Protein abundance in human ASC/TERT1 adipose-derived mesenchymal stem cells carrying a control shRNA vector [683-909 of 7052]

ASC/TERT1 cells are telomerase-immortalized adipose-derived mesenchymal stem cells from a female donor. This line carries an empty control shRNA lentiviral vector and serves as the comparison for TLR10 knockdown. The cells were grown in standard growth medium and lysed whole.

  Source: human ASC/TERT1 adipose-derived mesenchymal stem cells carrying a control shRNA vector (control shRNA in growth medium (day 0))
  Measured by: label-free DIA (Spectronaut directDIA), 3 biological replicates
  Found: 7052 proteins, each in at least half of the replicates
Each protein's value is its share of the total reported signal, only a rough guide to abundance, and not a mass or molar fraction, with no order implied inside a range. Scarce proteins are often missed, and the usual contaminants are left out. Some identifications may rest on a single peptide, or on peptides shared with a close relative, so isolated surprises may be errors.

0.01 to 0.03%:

| symbol | accession | description |
| --- | --- | --- |
| ACBD3 | Q9H3P7 | Golgi resident protein GCP60 |
| ACOT7 | O00154 | Cytosolic acyl coenzyme A thioester hydrolase |
| ADAM9 | Q13443 | Disintegrin and metalloproteinase domain-containing protein 9 |
| AIMP1 | Q12904 | Aminoacyl tRNA synthase complex-interacting multifunctional protein 1 |
| AK1 | P00568 | Adenylate kinase isoenzyme 1 |
| AK5 | Q9Y6K8 | Adenylate kinase isoenzyme 5 |
| AKAP12 | Q02952 | A-kinase anchor protein 12 |
| AMPD2 | Q01433 | AMP deaminase 2 |
| ANP32B | Q92688 | Acidic leucine-rich nuclear phosphoprotein 32 family member B |
| AP2A1 | O95782 | AP-2 complex subunit alpha-1 |
| AP2M1 | Q96CW1 | AP-2 complex subunit mu |
| ARF4 | P18085 | ADP-ribosylation factor 4 |
| ASNS | P08243 | Asparagine synthetase [glutamine-hydrolyzing] |
| ATP2A2 | P16615 | Sarcoplasmic/endoplasmic reticulum calcium ATPase 2 |
| ATP5F1C | P36542 | ATP synthase F(1) complex subunit gamma, mitochondrial |
| ATP5IF1 | Q9UII2 | ATPase inhibitor, mitochondrial |
| ATP5PB | P24539 | ATP synthase peripheral stalk subunit b, mitochondrial |
| ATP6V0D1 | P61421 | V-type proton ATPase subunit d 1 |
| ATP6V1B2 | P21281 | V-type proton ATPase subunit B, brain isoform |
| BCAP29 | Q9UHQ4 | B-cell receptor-associated protein 29 |
| BCAT1 | P54687 | Branched-chain-amino-acid aminotransferase, cytosolic |
| BLVRB | P30043 | Flavin reductase (NADPH) |
| BTF3L4 | Q96K17 | Transcription factor BTF3 homolog 4 |
| BZW1 | Q7L1Q6 | eIF5-mimic protein 2 |
| C1QBP | Q07021 | Complement component 1 Q subcomponent-binding protein, mitochondrial |
| CANX | P27824 | Calnexin |
| CARHSP1 | Q9Y2V2 | Calcium-regulated heat-stable protein 1 |
| CATSPER2 | Q96P56 | Cation channel sperm-associated protein 2 |
| CDC27 | P30260 | Cell division cycle protein 27 homolog |
| CHCHD2 | Q9Y6H1 | Coiled-coil-helix-coiled-coil-helix domain-containing protein 2 |
| CLTB | P09497 | Clathrin light chain B |
| CMPK1 | P30085 | UMP-CMP kinase |
| CNDP2 | Q96KP4 | Cytosolic non-specific dipeptidase |
| COL8A1 | P27658 | Collagen alpha-1(VIII) chain |
| COPE | O14579 | Coatomer subunit epsilon |
| COX4I1 | P13073 | Cytochrome c oxidase subunit 4 isoform 1, mitochondrial |
| CRKL | P46109 | Crk-like protein |
| CSE1L | P55060 | Exportin-2 |
| CTNND1 | O60716 | Catenin delta-1 |
| CYC1 | P08574 | Cytochrome c1, heme protein, mitochondrial |
| CZIB | Q9NWV4 | CXXC motif containing zinc binding protein |
| DARS1 | P14868 | Aspartate--tRNA ligase, cytoplasmic |
| DAZAP1 | Q96EP5 | DAZ-associated protein 1 |
| DBN1 | Q16643 | Drebrin |
| DCTN2 | Q13561 | Dynactin subunit 2 |
| DDAH1 | O94760 | N(G),N(G)-dimethylarginine dimethylaminohydrolase 1 |
| DDX1 | Q92499 | ATP-dependent RNA helicase DDX1 |
| DDX17 | Q92841 | Probable ATP-dependent RNA helicase DDX17 |
| DDX6 | P26196 | Probable ATP-dependent RNA helicase DDX6 |
| DLAT | P10515 | Dihydrolipoyllysine-residue acetyltransferase component of pyruvate dehydrogenase complex, mitochondrial |
| DNM1L | O00429 | Dynamin-1-like protein |
| DNM2 | P50570 | Dynamin-2 |
| DPP4 | P27487 | Dipeptidyl peptidase 4 |
| DYNC1LI2 | O43237 | Cytoplasmic dynein 1 light intermediate chain 2 |
| EEF1E1 | O43324 | Eukaryotic translation elongation factor 1 epsilon-1 |
| EFHD2 | Q96C19 | EF-hand domain-containing protein D2 |
| EHD2 | Q9NZN4 | EH domain-containing protein 2 |
| EHD3 | Q9NZN3 | EH domain-containing protein 3 |
| EIF3H | O15372 | Eukaryotic translation initiation factor 3 subunit H |
| EIF3K | Q9UBQ5 | Eukaryotic translation initiation factor 3 subunit K |
| EIF4A3 | P38919 | Eukaryotic initiation factor 4A-III |
| EIF4G2 | P78344 | Eukaryotic translation initiation factor 4 gamma 2 |
| EIF5 | P55010 | Eukaryotic translation initiation factor 5 |
| EMD | P50402 | Emerin |
| EPB41L2 | O43491 | Band 4.1-like protein 2 |
| EPB41L3 | Q9Y2J2 | Band 4.1-like protein 3 |
| FHL2 | Q14192 | Four and a half LIM domains protein 2 |
| FKBP3 | Q00688 | Peptidyl-prolyl cis-trans isomerase FKBP3 |
| FKBP7 | Q9Y680 | Peptidyl-prolyl cis-trans isomerase FKBP7 |
| FUBP3 | Q96I24 | Far upstream element-binding protein 3 |
| FUS | P35637 | RNA-binding protein FUS |
| GAA | P10253 | Lysosomal alpha-glucosidase |
| GART | P22102 | Trifunctional purine biosynthetic protein adenosine-3 |
| GBA1 | P04062 | Lysosomal acid glucosylceramidase |
| GCAT | O75600 | 2-amino-3-ketobutyrate coenzyme A ligase, mitochondrial |
| GCN1 | Q92616 | Stalled ribosome sensor GCN1 |
| GDI1 | P31150 | Rab GDP dissociation inhibitor alpha |
| GET3 | O43681 | ATPase GET3 |
| GGH | Q92820 | Gamma-glutamyl hydrolase |
| GLB1 | P16278 | Beta-galactosidase |
| GLG1 | Q92896 | Golgi apparatus protein 1 |
| GLRX | P35754 | Glutaredoxin-1 |
| GNA11 | P29992 | Guanine nucleotide-binding protein subunit alpha-11 |
| GNB1 | P62873 | Guanine nucleotide-binding protein G(I)/G(S)/G(T) subunit beta-1 |
| GNPDA1 | P46926 | Glucosamine-6-phosphate deaminase 1 |
| GPX4 | P36969 | Phospholipid hydroperoxide glutathione peroxidase GPX4 |
| GRPEL1 | Q9HAV7 | GrpE protein homolog 1, mitochondrial |
| GSPT1 | P15170 | Eukaryotic peptide chain release factor GTP-binding subunit ERF3A |
| H2AC4/H2AC25 | P04908 | Histone H2A type 1-B/E |
| HEXA | P06865 | Beta-hexosaminidase subunit alpha |
| HMGB2 | P26583 | High mobility group protein B2 |
| HNRNPDL | O14979 | Heterogeneous nuclear ribonucleoprotein D-like |
| HNRNPF | P52597 | Heterogeneous nuclear ribonucleoprotein F |
| HP1BP3 | Q5SSJ5 | Heterochromatin protein 1-binding protein 3 |
| HPRT1 | P00492 | Hypoxanthine-guanine phosphoribosyltransferase |
| HYOU1 | Q9Y4L1 | Hypoxia up-regulated protein 1 |
| HYPK | Q9NX55 | Huntingtin-interacting protein K |
| IARS2 | Q9NSE4 | Isoleucine--tRNA ligase, mitochondrial |
| IFI16 | Q16666 | Gamma-interferon-inducible protein 16 |
| ILK | Q13418 | Scaffold protein ILK |
| IMMT | Q16891 | MICOS complex subunit MIC60 |
| ITGAV | P06756 | Integrin alpha-V |
| LAP3 | P28838 | Cytosol aminopeptidase |
| LMO7 | Q8WWI1 | LIM domain only protein 7 |
| LRPPRC | P42704 | Leucine-rich PPR motif-containing protein, mitochondrial |
| LSM3 | P62310 | U6 snRNA-associated Sm-like protein LSm3 |
| MACROH2A1 | O75367 | Core histone macro-H2A.1 |
| MAP1A | P78559 | Microtubule-associated protein 1A |
| MAT2B | Q9NZL9 | Methionine adenosyltransferase 2 subunit beta |
| MRC2 | Q9UBG0 | C-type mannose receptor 2 |
| MTPN | P58546 | Myotrophin |
| NAGK | Q9UJ70 | N-acetyl-D-glucosamine kinase |
| NAPA | P54920 | Alpha-soluble NSF attachment protein |
| NARS1 | O43776 | Asparagine--tRNA ligase, cytoplasmic |
| NASP | P49321 | Nuclear autoantigenic sperm protein |
| NDUFV1 | P49821 | NADH dehydrogenase [ubiquinone] flavoprotein 1, mitochondrial |
| NEDD8 | Q15843 | Ubiquitin-like protein NEDD8 |
| NENF | Q9UMX5 | Neudesin |
| NIBAN2 | Q96TA1 | Protein Niban 2 |
| NRAS | P01111 | GTPase NRas |
| NSDHL | Q15738 | Sterol-4-alpha-carboxylate 3-dehydrogenase, decarboxylating |
| NUDCD1 | Q96RS6 | NudC domain-containing protein 1 |
| NUP93 | Q8N1F7 | Nuclear pore complex protein Nup93 |
| OSTC | Q9NRP0 | Oligosaccharyltransferase complex subunit OSTC |
| OTUB1 | Q96FW1 | Ubiquitin thioesterase OTUB1 |
| OXCT1 | P55809 | Succinyl-CoA:3-ketoacid coenzyme A transferase 1, mitochondrial |
| P3H1 | Q32P28 | Prolyl 3-hydroxylase 1 |
| P3H3 | Q8IVL6 | Prolyl 3-hydroxylase 3 |
| PABPN1 | Q86U42 | Polyadenylate-binding protein 2 |
| PACSIN2 | Q9UNF0 | Protein kinase C and casein kinase substrate in neurons protein 2 |
| PAK2 | Q13177 | Serine/threonine-protein kinase PAK 2 |
| PAPSS2 | O95340 | Bifunctional 3'-phosphoadenosine 5'-phosphosulfate synthase 2 |
| PARP1 | P09874 | Poly [ADP-ribose] polymerase 1 |
| PCNA | P12004 | Proliferating cell nuclear antigen |
| PDCD5 | O14737 | Programmed cell death protein 5 |
| PDXK | O00764 | Pyridoxal kinase |
| PEPD | P12955 | Xaa-Pro dipeptidase |
| PFKM | P08237 | ATP-dependent 6-phosphofructokinase, muscle type |
| PGM2 | Q96G03 | Phosphopentomutase |
| PITPNB | P48739 | Phosphatidylinositol transfer protein beta isoform |
| PLBD2 | Q8NHP8 | Putative phospholipase B-like 2 |
| PML | P29590 | Protein PML |
| PPA1 | Q15181 | Inorganic pyrophosphatase |
| PPME1 | Q9Y570 | Protein phosphatase methylesterase 1 |
| PPP1R12A | O14974 | Protein phosphatase 1 regulatory subunit 12A |
| PPP1R7 | Q15435 | Protein phosphatase 1 regulatory subunit 7 |
| PPP5C | P53041 | Serine/threonine-protein phosphatase 5 |
| PREP | P48147 | Prolyl endopeptidase |
| PRPF8 | Q6P2Q9 | Pre-mRNA-processing-splicing factor 8 |
| PRRC1 | Q96M27 | Protein PRRC1 |
| PSMA3 | P25788 | Proteasome subunit alpha type-3 |
| PSMC4 | P43686 | 26S proteasome regulatory subunit 6B |
| PSMD3 | O43242 | 26S proteasome non-ATPase regulatory subunit 3 |
| PSMD6 | Q15008 | 26S proteasome non-ATPase regulatory subunit 6 |
| PSMD8 | P48556 | 26S proteasome non-ATPase regulatory subunit 8 |
| PSME2 | Q9UL46 | Proteasome activator complex subunit 2 |
| PUF60 | Q9UHX1 | Poly(U)-binding-splicing factor PUF60 |
| PYCR1 | P32322 | Pyrroline-5-carboxylate reductase 1, mitochondrial |
| PYGL | P06737 | Glycogen phosphorylase, liver form |
| QDPR | P09417 | Dihydropteridine reductase |
| RAB14 | P61106 | Ras-related protein Rab-14 |
| RAB6A | P20340 | Ras-related protein Rab-6A |
| RANBP2 | P49792 | E3 SUMO-protein ligase RanBP2 |
| RCC2 | Q9P258 | Protein RCC2 |
| RCN2 | Q14257 | Reticulocalbin-2 |
| RECQL | P46063 | ATP-dependent DNA helicase Q1 |
| RIDA | P52758 | 2-iminobutanoate/2-iminopropanoate deaminase |
| RNPS1 | Q15287 | RNA-binding protein with serine-rich domain 1 |
| RPL13A | P40429 | Large ribosomal subunit protein uL13 |
| RPL19 | P84098 | Large ribosomal subunit protein eL19 |
| RPL24 | P83731 | Large ribosomal subunit protein eL24 |
| RPL31 | P62899 | Large ribosomal subunit protein eL31 |
| RPL37 | P61927 | Large ribosomal subunit protein eL37 |
| RPL38 | P63173 | Large ribosomal subunit protein eL38 |
| RPS27L | Q71UM5 | Ribosomal protein eS27-like |
| RSL1D1 | O76021 | Ribosomal L1 domain-containing protein 1 |
| RSU1 | Q15404 | Ras suppressor protein 1 |
| RTN4 | Q9NQC3 | Reticulon-4 |
| RTRAF | Q9Y224 | RNA transcription, translation and transport factor protein |
| SCARB2 | Q14108 | Lysosome membrane protein 2 |
| SCP2 | P22307 | Sterol carrier protein 2 |
| SEC24D | O94855 | Protein transport protein Sec24D |
| SEC61B | P60468 | Protein transport protein Sec61 subunit beta |
| SF3B1 | O75533 | Splicing factor 3B subunit 1 |
| SF3B2 | Q13435 | Splicing factor 3B subunit 2 |
| SF3B3 | Q15393 | Splicing factor 3B subunit 3 |
| SGTA | O43765 | Small glutamine-rich tetratricopeptide repeat-containing protein alpha |
| SH3GL1 | Q99961 | Endophilin-A2 |
| SLC25A3 | Q00325 | Solute carrier family 25 member 3 |
| SMS | P52788 | Spermine synthase |
| SNRPA1 | P09661 | U2 small nuclear ribonucleoprotein A' |
| SNRPD3 | P62318 | Small nuclear ribonucleoprotein Sm D3 |
| SNTB2 | Q13425 | Beta-2-syntrophin |
| SNX1 | Q13596 | Sorting nexin-1 |
| SNX6 | Q9UNH7 | Sorting nexin-6 |
| SPTBN1 | Q01082 | Spectrin beta chain, non-erythrocytic 1 |
| SRSF1 | Q07955 | Serine/arginine-rich splicing factor 1 |
| SRSF7 | Q16629 | Serine/arginine-rich splicing factor 7 |
| ST13 | P50502 | Hsc70-interacting protein |
| STARD13 | Q9Y3M8 | StAR-related lipid transfer protein 13 |
| STAT1 | P42224 | Signal transducer and activator of transcription 1-alpha/beta |
| STOML2 | Q9UJZ1 | Stomatin-like protein 2, mitochondrial |
| SUCLG2 | Q96I99 | Succinate--CoA ligase [GDP-forming] subunit beta, mitochondrial |
| TAGLN | Q01995 | Transgelin |
| TARDBP | Q13148 | TAR DNA-binding protein 43 |
| TARS1 | P26639 | Threonine--tRNA ligase 1, cytoplasmic |
| TBCB | Q99426 | Tubulin-folding cofactor B |
| TBL2 | Q9Y4P3 | Transducin beta-like protein 2 |
| TMED5 | Q9Y3A6 | Transmembrane emp24 domain-containing protein 5 |
| TMEM109 | Q9BVC6 | Voltage-gated monoatomic cation channel TMEM109 |
| TMOD3 | Q9NYL9 | Tropomodulin-3 |
| TMPO | P42167 | Lamina-associated polypeptide 2, isoforms beta/gamma |
| TNKS1BP1 | Q9C0C2 | 182 kDa tankyrase-1-binding protein |
| TPR | P12270 | Nucleoprotein TPR |
| TUBA1C | Q9BQE3 | Tubulin alpha-1C chain |
| TUBB3 | Q13509 | Tubulin beta-3 chain |
| TWF2 | Q6IBS0 | Twinfilin-2 |
| TXNDC17 | Q9BRA2 | Thioredoxin domain-containing protein 17 |
| U2AF1 | Q01081 | Splicing factor U2AF 35 kDa subunit |
| UBE2D3 | P61077 | Ubiquitin-conjugating enzyme E2 D3 |
| UBE2I | P63279 | SUMO-conjugating enzyme UBC9 |
| UBQLN1 | Q9UMX0 | Ubiquilin-1 |
| UQCRH | P07919 | Cytochrome b-c1 complex subunit 6, mitochondrial |
| VARS1 | P26640 | Valine--tRNA ligase |
| VPS35 | Q96QK1 | Vacuolar protein sorting-associated protein 35 |
| XPO1 | O14980 | Exportin-1 |
| YES1 | P07947 | Tyrosine-protein kinase Yes |